Phosphosite changes after 40 min of FGF3 in FGFR2-knockout human T47D breast cancer cells

T47D is a human luminal breast cancer cell line that expresses estrogen and progesterone receptors. Here FGFR2 had been knocked out, and the cells were given the growth factor FGF3 for 40 minutes or left untreated before phosphopeptides were enriched on titanium dioxide. FGF3 binds mainly the IIIb splice forms of FGFR2 and FGFR1, so any response in these cells has to run through receptors other than FGFR2.

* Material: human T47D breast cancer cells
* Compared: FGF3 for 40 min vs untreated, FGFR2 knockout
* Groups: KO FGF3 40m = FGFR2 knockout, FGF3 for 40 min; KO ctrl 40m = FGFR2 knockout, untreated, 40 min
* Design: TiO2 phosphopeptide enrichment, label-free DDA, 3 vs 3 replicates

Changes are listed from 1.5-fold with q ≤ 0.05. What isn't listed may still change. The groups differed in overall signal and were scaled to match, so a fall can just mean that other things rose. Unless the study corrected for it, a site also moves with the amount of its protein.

Of 4430 phosphorylation sites compared, 2 were higher and none lower in “KO FGF3 40m” than in “KO ctrl 40m”.

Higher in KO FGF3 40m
{"gene name": "PPP1R12A", "site": "S507", "accession": "O14974", "protein": "Protein phosphatase 1 regulatory subunit 12A", "fold": "34-fold", "replicates agreeing": "3/3", "q": 0.02}
{"gene name": "MED13L", "site": "S2083", "accession": "Q71F56", "protein": "Mediator of RNA polymerase II transcription subunit 13-like", "fold": "23-fold", "replicates agreeing": "3/3", "q": 0.02}

Only two sites pass the threshold. One is on PPP1R12A, the targeting subunit of myosin light-chain phosphatase; the other is on MED13L, part of the Mediator kinase module. Both rise strongly.